**Macaca fascicularis NEBL, Nebulette**

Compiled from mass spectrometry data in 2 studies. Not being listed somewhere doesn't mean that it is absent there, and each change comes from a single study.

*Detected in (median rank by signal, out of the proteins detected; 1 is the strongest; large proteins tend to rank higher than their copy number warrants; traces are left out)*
* cerebral cortex; #870 of 5300 (1 study)
* spinal cord; #870 of 5200 (1 study)

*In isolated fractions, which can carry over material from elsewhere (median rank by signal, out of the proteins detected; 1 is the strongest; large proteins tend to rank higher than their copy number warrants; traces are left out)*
* cerebral cortex, synaptosomes; #2100 of 7900 (1 study)